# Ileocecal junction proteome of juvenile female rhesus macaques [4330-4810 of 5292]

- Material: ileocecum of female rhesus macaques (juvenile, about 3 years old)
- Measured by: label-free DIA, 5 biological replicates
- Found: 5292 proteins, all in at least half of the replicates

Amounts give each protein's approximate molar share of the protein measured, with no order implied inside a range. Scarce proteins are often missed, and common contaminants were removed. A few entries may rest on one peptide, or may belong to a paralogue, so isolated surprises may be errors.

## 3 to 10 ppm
id	protein
A0A0H4LDP9	Immunglobulin light chain variable region
A0A0H4LFP0	Immunglobulin light chain variable region
A0A0H4LVG0	Immunglobulin light chain variable region
A0A1D5Q052	
A0A1D5Q2L9	
A0A1D5Q3B4	
A0A1D5Q4C8	
A0A1D5Q4X0	
A0A1D5Q602	
A0A1D5Q6B5	
A0A1D5Q6R0	
A0A1D5Q7A0	
A0A1D5Q9E7	
A0A1D5Q9Q0	
A0A1D5QAV8	
A0A1D5QAY6	
A0A1D5QBM2	
A0A1D5QBR3	
A0A1D5QC18	
A0A1D5QDQ6	
A0A1D5QE17	
A0A1D5QE88	
A0A1D5QFM9	
A0A1D5QIQ3	
A0A1D5QJJ6	
A0A1D5QKS0	
A0A1D5QLW6	
A0A1D5QMS6	
A0A1D5QNT4	
A0A1D5QNY9	
A0A1D5QRV5	
A0A1D5QTC8	
A0A1D5QTV7	
A0A1D5QTZ4	
A0A1D5QU46	
A0A1D5QU54	
A0A1D5QV07	
A0A1D5QX22	
A0A1D5QZN6	
A0A1D5R0M4	
A0A1D5R1Z9	
A0A1D5R499	
A0A1D5R4Z3	
A0A1D5R525	
A0A1D5R6A0	
A0A1D5R789	
A0A1D5R7T5	
A0A1D5R8P4	
A0A1D5RC11	
A0A1D5RFB4	
A0A1D5RFM4	
A0A1D5RGF6	
A0A1D5RIC6	
A0A1D5RJR6	
A0A1D5RK01	
A5HBA4	Tryptase
A8CZ27	Coagulation factor IX
AASS	Alpha-aminoadipic semialdehyde synthase, mitochondrial
ABCF3	ATP binding cassette subfamily F member 3
ABCG2	Broad substrate specificity ATP-binding cassette transporter ABCG2
ABHD6	Monoacylglycerol lipase ABHD6
ACACB	acetyl-CoA carboxylase
ADORA2A	Cytospin-A
AEBP1	Adipocyte enhancer-binding protein 1
AFAP1L2	Actin filament-associated protein 1-like 2
AFDN	Afadin
AGAP3	ArfGAP with GTPase domain, ankyrin repeat and PH domain 3
AHCTF1	AT-hook containing transcription factor 1
AKAP13	A-kinase anchor protein 13
ALG11	GDP-Man:Man(3)GlcNAc(2)-PP-Dol alpha-1,2-mannosyltransferase
ALG2	Alpha-1,3/1,6-mannosyltransferase ALG2
ALG6	Alpha-1,3-glucosyltransferase
AMPD3	AMP deaminase
ANAPC4	Anaphase-promoting complex subunit 4
ANKDD1A	Ankyrin repeat and death domain containing 1A
ANTXR2	Anthrax toxin receptor
ARHGEF10	Rho guanine nucleotide exchange factor 10
ARHGEF17	Rho guanine nucleotide exchange factor 17
ARL5A	ADP ribosylation factor like GTPase 5A
ARSB	Arylsulfatase B
ASCC3	Activating signal cointegrator 1 complex subunit 3
ASMTL	N-acetylserotonin O-methyltransferase-like protein isoform 1
ATXN10	Ataxin-10
AUP1	Lipid droplet-regulating VLDL assembly factor AUP1
B3GLCT	Beta-1,3-glucosyltransferase
BCL10	B-cell lymphoma/leukemia 10
BICD2	BICD cargo adaptor 2
BOK	Bcl-2-related ovarian killer protein
BOLA2	BolA-like protein 2
BPNT2	Golgi-resident adenosine 3',5'-bisphosphate 3'-phosphatase
C1H1orf50	Chromosome 1 C1orf50 homolog
C8A	Complement C8 alpha chain
C8B	Complement component C8 beta chain
CC2D1B	Coiled-coil and C2 domain-containing protein 1B
CD320	CD320 molecule
CDC16	Cell division cycle 16
CEP43	Centrosomal protein 43
CIAO2B	Cytosolic iron-sulfur assembly component 2B
CNOT10	CCR4-NOT transcription complex subunit 10
CNTN1	Contactin-1
COBLL1	Cordon-bleu WH2 repeat protein like 1
COG4	Conserved oligomeric Golgi complex subunit 4
COG5	Conserved oligomeric Golgi complex subunit 5
COMMD7	COMM domain containing 7
COPS5	COP9 signalosome complex subunit 5
CRNKL1	Crooked neck-like protein 1
CRYBG1	Crystallin beta-gamma domain containing 1
CTCF	Transcriptional repressor CTCF
CUX1	Protein CASP
CWC27	Spliceosome-associated protein CWC27 homolog
DCLK1	Serine/threonine-protein kinase DCLK1
DDB2	DNA damage-binding protein 2
DDX47	RNA helicase
DGKZ	Diacylglycerol kinase
DHX32	Putative pre-mRNA-splicing factor ATP-dependent RNA helicase DHX32
DHX36	ATP-dependent DNA/RNA helicase DHX36
DIP2B	Disco interacting B
DLG3	Discs large MAGUK scaffold protein 3
DNAH5	Dynein axonemal heavy chain 5
DNAJB2	DnaJ heat shock protein family (Hsp40) member B2
DNMBP	Dynamin-binding protein
DOCK7	Dedicator of cytokinesis 7
DOCK8	Dedicator of cytokinesis 8
DPH5	diphthine methyl ester synthase
DPP7	Dipeptidyl peptidase 2
DPYSL5	Dihydropyrimidinase-related protein 5
DTNBP1	Dystrobrevin binding protein 1
EEPD1	Endonuclease/exonuclease/phosphatase family domain-containing protein 1
EGK_01228	Threonine--tRNA ligase, mitochondrial
EGK_01337	Integrator complex subunit 3
EGK_01700	Laminin subunit beta-3
EGK_02151	ATP-binding cassette sub-family B member 10, mitochondrial
EGK_02467	Ubiquinol-cytochrome c chaperone domain-containing protein
EGK_03871	Protein MON2 homolog
EGK_05436	Exocyst complex component
EGK_05604	Large ribosomal subunit protein uL30m
EGK_05987	U4/U6.U5 tri-snRNP-associated 110 kDa protein
EGK_06107	Integrator complex subunit 5
EGK_06414	Small VCP/p97-interacting protein
EGK_06692	Microtubule associated protein 6
EGK_07118	Thymocyte nuclear protein 1
EGK_07904	Osteomodulin
EGK_08235	Transient receptor potential cation channel subfamily V member 2
EGK_09382	Bis(monoacylglycero)phosphate synthase CLN5
EGK_10300	Plasmalemma vesicle protein 1
EGK_11687	Elongator complex protein 6
EGK_12043	RING-box protein 2
EGK_12364	Transducin beta-like protein 3
EGK_13433	Protein sidekick-1
EGK_15226	Synaptojanin-2
EGK_19037	RPE-spondin
EGK_19361	Protein HGH1 homolog
EGK_19911	Retinol-binding protein 4
EGK_20005	Armadillo-like helical domain-containing protein
EIF4E2	Eukaryotic translation initiation factor 4E type 2
EIF4EBP3	Eukaryotic translation initiation factor 4E binding protein 3
ELMO3	Engulfment and cell motility 3
EMC3	ER membrane protein complex subunit 3
EPS8L3	Epidermal growth factor receptor kinase substrate 8-like protein 3
ERI3	ERI1 exoribonuclease 3
ERLEC1	Endoplasmic reticulum lectin
EXOC5	Exocyst complex component 5
EXOSC10	Exosome complex component 10
EXPH5	Exophilin 5
F6QTW0	
F6RF11	
F6S5A2	
F6TKK7	
F6W9R6	
F6WRA7	
F6XBW2	
F6YYY3	
F7A4L9	
F7AHN7	
F7ALL1	
F7B0N7	
F7BXC4	
F7C878	
F7DGV0	
F7DMV3	
F7EBI3	UBC core domain-containing protein
F7EKZ1	
F7FDP9	
F7FHM6	Uncharacterized protein
F7FP28	
F7FVD5	
F7GKC7	
F7GTZ5	
F7GVL9	
F7H795	
F7H9G5	
F7HC82	
F7HPK4	
F7HU19	Immunoglobulin kappa variable 4-1
FAM114A2	Family with sequence similarity 114 member A2
FAM120B	Constitutive coactivator of peroxisome proliferator-activated receptor gamma
FAM83F	Family with sequence similarity 83 member F
FAM83H	Family with sequence similarity 83 member H
FAT1	FAT atypical cadherin 1
FBXO7	F-box only protein 7
FCHO2	F-BAR domain only protein 2
FKBP15	peptidylprolyl isomerase
FRMD8	FERM domain-containing protein 8
FSD1L	RING-type E3 ubiquitin transferase
FSTL1	Follistatin-related protein 1
FTSJ3	pre-rRNA processing protein FTSJ3
G7NR15	
GALNS	N-acetylgalactosamine-6-sulfatase
GAN	Gigaxonin
GBA3	Cytosolic beta-glucosidase
GDAP1	Ganglioside-induced differentiation-associated protein 1
GLCE	heparosan-N-sulfate-glucuronate 5-epimerase
GOLGA4	Golgin subfamily A member 4 isoform 1
GOLT1B	Golgi transport 1B
GPLD1	Phosphatidylinositol-glycan-specific phospholipase D
GPM6B	Glycoprotein M6B
GRIN2B	Glutamate receptor
GRK5	G protein-coupled receptor kinase
GTF3C1	Ral transcription factor IIIC subunit 1
H9H450	
H9Z2K0	
HAPLN3	Hyaluronan and proteoglycan link protein 3
HDAC6	Protein deacetylase HDAC6
HDDC2	HD domain containing 2
HDGFL2	Hepatoma-derived growth factor-related protein 2
HEATR1	HEAT repeat-containing protein 1
HECTD4	HECT domain E3 ubiquitin protein ligase 4
HEXIM1	HEXIM P-TEFb complex subunit 1
HMOX1	Heme oxygenase 1
HOOK1	Hook microtubule tethering protein 1
HRAS	small monomeric GTPase
HTT	Huntingtin
IMPDH1	Inosine-5'-monophosphate dehydrogenase
INPP4A	Inositol polyphosphate-4-phosphatase type I A
INTS10	Integrator complex subunit 10
IPO4	Importin 4
ITGAE	Nuclear cap-binding protein subunit 3
JAK1	Tyrosine-protein kinase
KDM3B	Lysine-specific demethylase
KEAP1	Kelch-like ECH-associated protein 1
KIAA1468	RAB11-binding protein RELCH
KIF13A	Kinesin family member 13A
LCK	Tyrosine-protein kinase
LEMD3	Inner nuclear membrane protein Man1
LGALS8	Galectin
LGALSL	Galectin
LIPT2	Octanoyl-[acyl-carrier-protein]:protein N-octanoyltransferase LIPT2, mitochondrial
LMF2	Lipase maturation factor
LOC100430319	PZP alpha-2-macroglobulin like
LOC114669832	Single Ig IL-1-related receptor
LRCH4	Leucine-rich repeat and calponin homology domain-containing protein 4
LRG1	Leucine rich alpha-2-glycoprotein 1
LSG1	Large subunit GTPase 1 homolog
MAB21L2	Mab-21 like 2
MAIP1	Matrix AAA peptidase interacting protein 1
MAN1A1	alpha-1,2-Mannosidase
MARCHF5	E3 ubiquitin-protein ligase MARCHF5
MBLAC2	Acyl-coenzyme A thioesterase MBLAC2
MCMBP	Mini-chromosome maintenance complex-binding protein
MCUR1	Mitochondrial calcium uniporter regulator 1
ME1	Malic enzyme
MEAF6	Chromatin modification-related protein MEAF6
MFGE8	Lactadherin isoform a
MICAL3	F-actin monooxygenase
MIDEAS	Mitotic deacetylase associated SANT domain protein
MMAA	Metabolism of cobalamin associated A
MOCS3	Adenylyltransferase and sulfurtransferase MOCS3
MORF4L2	Mortality factor 4-like protein 2
MOV10	RNA helicase
MRPL34	Large ribosomal subunit protein bL34m
MRPS34	28S ribosomal protein S34, mitochondrial
MRPS6	Small ribosomal subunit protein bS6m
MRTO4	Ribosome assembly factor mrt4
MSI2	Musashi RNA binding protein 2
MTM1	Myotubularin
MTRF1L	Peptide chain release factor 1-like, mitochondrial
MX1	Interferon-induced GTP-binding protein Mx1
MXRA5	Matrix remodeling associated 5
MYEF2	Myelin expression factor 2
MYO5A	Unconventional myosin-Va
MYO7B	Unconventional myosin-VIIb
NAGLU	Alpha-N-acetylglucosaminidase
NBAS	NBAS subunit of NRZ tethering complex
NCF4	Neutrophil cytosol factor 4
ND5	NADH-ubiquinone oxidoreductase chain 5
NDUFAF7	Protein arginine methyltransferase NDUFAF7
NDUFAF8	NADH:ubiquinone oxidoreductase complex assembly factor 8
NELFCD	Negative elongation factor complex member C/D
NENF	Neudesin
NF1	Neurofibromin
NFIA	Nuclear factor 1
NFU1	NFU1 iron-sulfur cluster scaffold homolog, mitochondrial
NMD3	60S ribosomal export protein NMD3
NOS1	Nitric oxide synthase 1
NRIP2	Nuclear receptor interacting protein 2
NRP1	Neuropilin
NRP2	Neuropilin
NUDT12	NAD-capped RNA hydrolase NUDT12
NUDT15	Nucleotide triphosphate diphosphatase NUDT15
NUDT16L1	Tudor-interacting repair regulator protein
NUP58	Nucleoporin 58
OAF	Out at first protein homolog
OSBPL11	Oxysterol-binding protein
OSBPL9	Oxysterol-binding protein
OTC	Ornithine transcarbamylase, mitochondrial
OTULINL	OTU deubiquitinase with linear linkage specificity like
OXR1	Oxidation resistance protein 1
PACS1	Phosphofurin acidic cluster sorting protein 1
PARN	Poly(A)-specific ribonuclease PARN
PARP12	Poly(ADP-ribose) polymerase family member 12
PDCD11	Protein RRP5 homolog
PDZD8	PDZ domain-containing protein 8
PDZK1	Na(+)/H(+) exchange regulatory cofactor NHE-RF3
PELO	Protein pelota homolog
PGGHG	Protein-glucosylgalactosylhydroxylysine glucosidase
PIPOX	Peroxisomal sarcosine oxidase
PIR	Pirin
PKP4	Plakophilin 4
PLA2G15	Lysosomal phospholipase A and acyltransferase
PLA2G4A	Phospholipase A2
PLCL2	Phosphoinositide phospholipase C
PLP1	Myelin proteolipid protein
PNISR	PNN interacting serine and arginine rich protein
PNPLA6	lysophospholipase
POLR1B	Tubulin--tyrosine ligase
POLR2G	DNA-directed RNA polymerase subunit
POLR2K	DNA-directed RNA polymerases I, II, and III subunit RPABC4
PPIE	Peptidyl-prolyl cis-trans isomerase E
PPIL4	Peptidyl-prolyl cis-trans isomerase
PPIP5K2	Inositol hexakisphosphate and diphosphoinositol-pentakisphosphate kinase
PPP1CC	Serine/threonine-protein phosphatase
PPP1R3D	Protein phosphatase 1 regulatory subunit
PPP1R9B	Protein phosphatase 1 regulatory subunit 9B
PPP2R5B	Serine/threonine-protein phosphatase 2A 56 kDa regulatory subunit
PPP4C	Serine/threonine-protein phosphatase
PPP6R3	Protein phosphatase 6 regulatory subunit 3
PPT2	Lysosomal thioesterase PPT2
PRKAA2	5'-AMP-activated protein kinase catalytic subunit alpha-2
PRKRA	Protein activator of interferon induced protein kinase EIF2AK2
PROC	Vitamin K-dependent protein C
PRR15	Proline rich 15
PRUNE2	Protein prune homolog 2
PSAT1	Phosphoserine aminotransferase
PTPRE	Receptor-type tyrosine-protein phosphatase
PTRHD1	peptidyl-tRNA hydrolase
PUM2	Pumilio RNA binding family member 2
PWP2	Periodic tryptophan protein 2 homolog
QRSL1	Glutamyl-tRNA(Gln) amidotransferase subunit A, mitochondrial
QTRT2	Queuine tRNA-ribosyltransferase accessory subunit 2
RAB43	Pre-mRNA-splicing factor ISY1 homolog
RABL2B	RAB, member of RAS onco family like 2B
RALGAPA2	Ral GTPase activating protein catalytic subunit alpha 2
RANBP17	RAN binding protein 17
RAP2A	Ras-related protein Rap-2
RBBP5	Retinoblastoma-binding protein 5
RBM27	RNA-binding protein 27
RBP2	Retinol binding protein 2
RCL1	RNA 3'-terminal phosphate cyclase-like protein
RDH5	Biogenesis of lysosome-related organelles complex 1 subunit 1
REEP6	Receptor expression-enhancing protein
REPS2	RALBP1 associated Eps domain containing 2
RETREG3	Reticulophagy regulator family member 3
RICTOR	RPTOR independent companion of MTOR complex 2
RILPL1	RILP-like protein 1
RING1	E3 ubiquitin-protein ligase RING1
RIOX1	Bifunctional lysine-specific demethylase and histidyl-hydroxylase
RIPK2	Receptor-interacting serine/threonine-protein kinase 2
RMND1	Required for meiotic nuclear division 1 homolog
RNF5	E3 ubiquitin-protein ligase RNF
RPAP3	RNA polymerase II-associated protein 3
RPP30	Ribonuclease P protein subunit p30
SAAL1	Protein SAAL1
SBF1	SET binding factor 1
SCAF8	SR-related CTD associated factor 8
SCFD2	Sec1 family domain containing 2
SCG3	Secretogranin-3
SCYL2	SCY1-like protein 2
SDF4	45 kDa calcium-binding protein
SDSL	L-serine deaminase
SETD3	protein-histidine N-methyltransferase
SIGLEC1	Sialoadhesin
SKIC8	Superkiller complex protein 8
SLC11A1	protein-serine/threonine phosphatase
SLC16A3	Solute carrier family 16 member 3
SLC39A14	Metal cation symporter ZIP14
SLC4A1AP	Solute carrier family 4 member 1 adaptor protein
SLC51A	Organic solute transporter subunit alpha
SMARCA1	SWI/SNF related, matrix associated, actin dependent regulator of chromatin, subfamily a, member 1
SMARCC1	SWI/SNF related, matrix associated, actin dependent regulator of chromatin subfamily c member 1
SMARCE1	SWI/SNF-related matrix-associated actin-dependent regulator of chromatin subfamily E member 1
SNCA	Alpha-synuclein
SNX4	Sorting nexin-4
SPARC	SPARC
SPART	Spartin
SRBD1	S1 RNA-binding domain-containing protein 1
SRPX	Sushi repeat containing protein X-linked
SRR	Serine racemase
SS18	Protein SSXT isoform 1
STAMBPL1	Tumor necrosis factor receptor superfamily member 6
STARD7	StAR-related lipid transfer protein 7, mitochondrial
STX8	Syntaxin-8
SURF2	Surfeit 2
SYN1	Synapsin-1
SYP	Synaptophysin
SYTL2	Synaptotagmin-like protein 2
TAF5	Transcription initiation factor TFIID subunit 5
TBCC	Tubulin-specific chaperone C
TBXAS1	Thromboxane-A synthase
THOC1	THO complex subunit 1
TK1	Thymidine kinase
TMBIM6	Bax inhibitor 1
TMEM160	Transmembrane protein 160
TMOD2	Tropomodulin 2
TOE1	Target of EGR1 protein 1
TOP2A	DNA topoisomerase 2
TOR1B	Torsin family 1 member B
TP53I3	Quinone oxidoreductase PIG3 isoform 1
TRAPPC11	Trafficking protein particle complex subunit 11
TRAPPC5	Trafficking protein particle complex subunit 5
TTC4	Tetratricopeptide repeat domain 4
TUBGCP2	Gamma-tubulin complex component
UBA7	Ubiquitin-like modifier-activating enzyme 7
UBE2L6	E2 ubiquitin-conjugating enzyme
UBE2R2	E2 ubiquitin-conjugating enzyme
UBE3C	Ubiquitin-protein ligase E3C
UGT2B33	UDP-glucuronosyltransferase 2B33
USE1	Vesicle transport protein USE1
USP24	Ubiquitin carboxyl-terminal hydrolase 24
USP4	Ubiquitin carboxyl-terminal hydrolase
VARS2	Valine--tRNA ligase, mitochondrial
VAV1	Vav guanine nucleotide exchange factor 1
VPS13A	Vacuolar protein sorting 13 homolog A
VWA8	von Willebrand factor A domain-containing protein 8
WARS2	Tryptophan--tRNA ligase, mitochondrial
WASHC5	WASH complex subunit 5
WDHD1	WD repeat and HMG-box DNA-binding protein 1
WDR12	Ribosome biogenesis protein WDR12
WDR13	WD repeat-containing protein 13
WDR20	WD repeat-containing protein 20 isoform 3
WDR33	pre-mRNA 3' end processing protein WDR33
WDR43	WD repeat-containing protein 43
WDR45	WD repeat domain phosphoinositide-interacting protein 4
WDR7	WD repeat-containing protein 7
WDR91	WD repeat-containing protein 91
XPO5	Exportin-5
XRN1	5'-3' exoribonuclease 1
YTHDF2	YTH domain-containing family protein
YTHDF3	YTH domain-containing family protein
YY1	YY1 transcription factor
ZC3H18	Zinc finger CCCH-type containing 18
ZNF638	Zinc finger protein 638
ZNRD2	Sjoegren syndrome/scleroderma autoantigen 1
ZZEF1	Zinc finger ZZ-type and EF-hand domain containing 1

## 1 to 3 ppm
gene or accession	description
A0A1D5Q0S3	Uncharacterized protein
A0A1D5QVJ3	
A0A1D5RC33	
A0A1D5RC87	TXLNGX
CASP2	Caspase-2
CHCHD5	Coiled-coil-helix-coiled-coil-helix domain containing 5
EGK_13950	ELK domain-containing protein
ELMO2	Engulfment and cell motility 2
F6U2S2	
F6V3D8	
FBXL15	F-box/LRR-repeat protein 15
GRAP2	Adapter protein GRID
GRIPAP1	GRIP1 associated protein 1
IKBKB	Inhibitor of nuclear factor kappa B kinase subunit beta
LOC716034	Signal regulatory protein gamma
LOC719690	Unconventional myosin-IXb
MAGED2	MAGE family member D2
MAP2K4	Dual specificity mitogen-activated protein kinase kinase 4
NOL9	Polynucleotide 5'-hydroxyl-kinase NOL9
OTUD4	OTU domain-containing protein 4
PAK4	non-specific serine/threonine protein kinase
PCMTD1	Protein-L-isoaspartate O-methyltransferase domain-containing protein 1
POLR2M	Myocardial zonula adherens protein
SENP8	Sentrin-specific protease 8
SH3PXD2A	SH3 and PX domain-containing protein 2B
TMEM126A	Transmembrane protein 126A
TRUB1	Pseudouridylate synthase TRUB1
XPO4	Exportin-4